## Ipo9 Importin-9 in Mus musculus (entries 1 to 172 of 345)

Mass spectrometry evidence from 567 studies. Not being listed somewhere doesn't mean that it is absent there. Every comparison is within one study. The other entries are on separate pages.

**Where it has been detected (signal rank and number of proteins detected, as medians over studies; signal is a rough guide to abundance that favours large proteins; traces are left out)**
- granulosa cells | #150 of 3200 (1 study)
- spinal cord neural stem cells | #220 of 5400 (1 study)
- embryo head | #270 of 7400 (1 study)
- B16-F10 cells | #330 of 7400 (1 study)
- neocortex | #280 of 5100 (1 study)
- reticulocytes | #260 of 2000 (1 study)
- N9 microglia | #480 of 6300 (1 study)
- bEnd.3 cells | #440 of 5300 (2 studies)
- somites | #540 of 7500 (1 study)
- head | #470 of 5800 (1 study)
- MH22a cells | #510 of 6300 (1 study)
- anterior presomitic mesoderm | #560 of 7500 (1 study)
- B16 cells | #480 of 5600 (1 study)
- E0771 cells | #500 of 6000 (1 study)
- cortical astrocytes | #530 of 6500 (1 study)
- posterior presomitic mesoderm | #600 of 7400 (1 study)
- embryonic cerebral cortex | #570 of 6200 (2 studies, 510 to 620)
- embryo | #540 of 5400 (2 studies, 460 to 620)
- MutuDC cells | #600 of 6400 (1 study)
- fibroblasts | #620 of 6400 (2 studies, 530 to 710)
- cortical projection neurons | #320 of 1400 (1 study)
- LLC cells | #630 of 5500 (1 study)
- LM3 cells | #680 of 5800 (1 study)
- ML-1 cells | #800 of 7000 (1 study)
- iKras PDAC cells | #750 of 5100 (1 study)
- NIH-3T3 cells | #710 of 4600 (8 studies, middle half 500 to 990)
- germinal vesicle oocytes | #640 of 3800 (2 studies, 580 to 700)
- skin fibroblasts | #780 of 5400 (1 study)
- lymph node T cells | #890 of 7000 (1 study)
- tail tendon | #520 of 2300 (1 study)
- cortical neurons (Mus musculus with West Nile virus) | #750 of 4800 (1 study)
- NCU10K cells | #650 of 3600 (1 study)
- 3T3-L1 adipocytes | #600 of 3000 (1 study)
- 2-cell embryo | #470 of 1800 (2 studies, 410 to 530)
- spermatocytes | #930 of 7000 (1 study)
- NSC-34 cells | #900 of 6300 (1 study)
- spinal cord stem cell cultures | #810 of 4900 (1 study)
- C2C12 cells | #940 of 6100 (2 studies, 840 to 1000)
- preosteoclasts | #900 of 5600 (1 study)
- 1-cell embryo | #550 of 2000 (2 studies, 480 to 630)
- cortical cultures (Mus musculus with Human alphaherpesvirus 1) | #800 of 4100 (1 study)
- 8-cell embryo | #540 of 1900 (4 studies, 430 to 1700)
- Pfa1 cells | #830 of 4100 (1 study)
- neural stem cells | #820 of 4000 (3 studies, 710 to 1200)
- TtT/GF cells | #580 of 2000 (1 study)
- lung tumor | #920 of 5000 (2 studies, 850 to 1000)
- 4-cell embryo | #540 of 1700 (4 studies, 420 to 1700)
- mammary tumor cells | #710 of 2700 (1 study)
- blood progenitor cells | #1200 of 8300 (1 study)
- gastruloids | #990 of 5000 (1 study)
- immortalized macrophages | #990 of 4900 (1 study)
- MII oocytes | #870 of 3800 (4 studies, 410 to 1600)
- CLU177 cells | #910 of 4100 (1 study)
- bone marrow-derived macrophages (Mus musculus with Mycobacterium avium) | #670 of 2100 (1 study)
- metaphase II oocytes | #590 of 1600 (1 study)
- calvarial osteoblasts | #1000 of 4800 (1 study)
- lung adenocarcinoma cells | #1100 of 5500 (1 study)
- neural progenitor cells | #710 of 2400 (3 studies, 670 to 1200)
- liver sinusoidal endothelial cells | #1200 of 6500 (1 study)
- round spermatids | #1200 of 6100 (2 studies, 1000 to 1300)
- J774A.1 cells | #1200 of 5900 (1 study)
- back skin | #900 of 3600 (1 study)
- full-grown oocytes | #850 of 3200 (2 studies, 590 to 1100)
- BV-2 cells | #1200 of 6000 (5 studies, 560 to 2200)
- cortical cultures | #1000 of 4200 (1 study)
- spermatogonia | #1200 of 5900 (2 studies, 1100 to 1300)
- lymph node fibroblastic reticular cells | #840 of 2800 (1 study)
- pancreatic epithelial cells | #1200 of 5400 (1 study)
- BMA3.1A7 cells | #1200 of 5500 (1 study)
- Ba/F3 cells | #1100 of 4900 (3 studies, 1000 to 1400)
- lens fiber cells | #780 of 2300 (1 study)
- CGR8 cells | #1300 of 6000 (1 study)
- RAW264.7 cells | #1200 of 5100 (4 studies, 960 to 1600)
- embryonic fibroblasts | #1200 of 5000 (25 studies, middle half 780 to 1300)
- B cells | #1400 of 6800 (2 studies, 620 to 2100)
- muscle satellite cells | #860 of 2700 (1 study)
- activated B cells | #1500 of 7800 (2 studies, 1400 to 1600)
- retinal progenitor cells | #1100 of 4700 (1 study)
- Hepa 1-6 cells | #1300 of 6100 (2 studies, 700 to 1900)
- lens | #930 of 3100 (2 studies, 740 to 1100)
- ovary | #1400 of 6900 (2 studies, 1100 to 1700)
- cancer-associated fibroblasts | #1300 of 5500 (1 study)
- bone marrow-derived macrophages | #1400 of 6100 (9 studies, middle half 1300 to 2000)
- tenocytes | #1400 of 6200 (1 study)
- corpus callosum | #1300 of 5100 (2 studies, 1200 to 1300)
- morula | #710 of 1600 (3 studies, 550 to 1900)
- embryonic stem cells | #1200 of 4900 (26 studies, middle half 1000 to 1900)
- oocytes and preimplantation embryos | #920 of 2600 (1 study)
- thalamus | #1700 of 8800 (1 study)
- muscle stem cells | #1500 of 6900 (1 study)
- cardiac outflow tract | #1400 of 6200 (1 study)
- forepaw | #1100 of 3500 (1 study)
- bone marrow pro/pre-B cells | #1200 of 4200 (1 study)
- AML12 cells | #1200 of 4100 (3 studies, 830 to 1400)
- RAW264.7 cells (Mus musculus with Streptococcus suis) | #980 of 2800 (1 study)
- Hoxb8-derived macrophages | #1200 of 4300 (1 study)
- activated splenocytes | #1300 of 5000 (1 study)
- oocytes | #1000 of 2800 (6 studies, 610 to 2600)
- activated CD4+ T cells | #1300 of 4600 (2 studies)
- AML cells | #1500 of 5600 (1 study)
- Th2 cells | #1700 of 7200 (2 studies, 1500 to 1800)
- fetal liver HSPCs | #1200 of 3800 (1 study)
- prefrontal cortex | #1500 of 5600 (4 studies, 810 to 1800)
- cytotoxic T cells | #1600 of 6600 (5 studies, 1200 to 2500)
- cardiac endothelial cells | #920 of 2100 (1 study)
- circle of Willis | #1300 of 4000 (1 study)
- subcutaneous adipose tissue | #1600 of 6200 (2 studies, 920 to 2200)
- lung tumor-derived cells | #860 of 1800 (1 study)
- testis | #1600 of 6600 (6 studies, 690 to 3900)
- MPC3 cells | #1000 of 2500 (1 study)
- late 2-cell embryo | #1500 of 5200 (2 studies, 1200 to 1800)
- late 1-cell embryo | #1500 of 5200 (2 studies, 1300 to 1700)
- primary neurons | #2000 of 9200 (1 study)
- IMG microglial cells | #1900 of 7700 (2 studies, 1500 to 2300)
- reprogrammed hepatocytes | #1300 of 3800 (1 study)
- forebrain | #1900 of 7600 (1 study)
- primary myoblasts | #1500 of 5000 (2 studies, 800 to 2300)
- MEF cells | #1600 of 5100 (1 study)
- blood myeloid cells | #1700 of 6000 (1 study)
- hepatoma cells | #2100 of 8600 (1 study)
- ileum | #1700 of 6100 (1 study)
- cortical neurons | #1600 of 5200 (8 studies, middle half 1100 to 1700)
- GT1-7 cells | #1400 of 3700 (1 study)
- cortex | #1600 of 5400 (2 studies, 1500 to 1800)
- CD4+ T cells | #1900 of 7100 (7 studies, 1200 to 3900)
- visceral adipose tissue | #1800 of 6300 (2 studies, 870 to 2700)
- hippocampal neurons | #1900 of 7300 (2 studies, 1400 to 2500)
- leukemia stem cells | #1800 of 6100 (2 studies, 1500 to 2000)
- mIMCD-3 cells | #1600 of 5100 (2 studies, 1300 to 1900)
- CD8+ T cells | #1900 of 6700 (12 studies, middle half 1400 to 2300)
- Hoxb8 progenitor cells | #1600 of 4800 (1 study)
- brain | #1700 of 5500 (38 studies, middle half 1300 to 2200)
- spleen B cells | #1800 of 5900 (2 studies, 1700 to 1900)
- brainstem | #1600 of 5000 (2 studies, 1400 to 1900)
- bone marrow monocytes | #1500 of 4100 (1 study)
- medial prefrontal cortex | #1200 of 2400 (1 study)
- alveolar macrophages | #1500 of 4000 (1 study)
- pancreatic cancer organoids | #1700 of 5100 (1 study)
- pericytes | #1700 of 5000 (1 study)
- distal colon | #1800 of 6000 (1 study)
- nucleus accumbens | #1800 of 5400 (1 study)
- natural killer cells | #1600 of 4600 (1 study)
- preMegE bone marrow progenitors | #1600 of 4200 (1 study)
- T cells | #1900 of 6100 (3 studies, 1300 to 2600)
- thymus | #2200 of 7800 (3 studies, 1300 to 2200)
- spinal cord macrophages | #2300 of 8400 (1 study)
- diaphragm | #2000 of 6100 (1 study)
- midbrain | #1800 of 5100 (1 study)
- cerebral cortex | #1800 of 5000 (13 studies, middle half 990 to 2400)
- brown adipose tissue | #1700 of 4600 (7 studies, 480 to 3100)
- proximal colon | #1900 of 5900 (1 study)
- pluripotent stem cells | #2100 of 7000 (1 study)
- immortalized bone marrow-derived macrophages | #1800 of 5100 (3 studies, 660 to 2300)
- C2C12 myotubes | #1500 of 3600 (3 studies, 1500 to 1800)
- lung | #2100 of 6300 (15 studies, middle half 1400 to 2700)
- Neuro-2a cells | #2200 of 6900 (3 studies, 1700 to 4700)
- spleen | #2100 of 6300 (12 studies, middle half 1800 to 2500)
- cultured microglia | #2200 of 7000 (1 study)
- pancreatic cancer cells | #2300 of 7100 (1 study)
- T-cell blasts | #1700 of 4100 (1 study)
- podocytes | #2000 of 5500 (2 studies, 1800 to 2200)
- cortico-hippocampal neurons | #1700 of 3800 (1 study)
- pre-B cells | #1500 of 3000 (2 studies)
- forearm bone | #2200 of 6400 (1 study)
- hippocampus | #1900 of 4800 (33 studies, middle half 1600 to 2400)
- bone marrow | #2400 of 7600 (2 studies, 2300 to 2500)
- microglia | #2100 of 6000 (8 studies, middle half 1600 to 2900)
- RIL-175 cells | #1200 of 1900 (1 study)
- muscle | #1600 of 3500 (1 study)
- Pfa1 embryonic fibroblasts | #1200 of 1900 (1 study)
- Th17 cells | #1900 of 4600 (2 studies, 1400 to 2400)
- liver endothelial cells | #1800 of 4100 (1 study)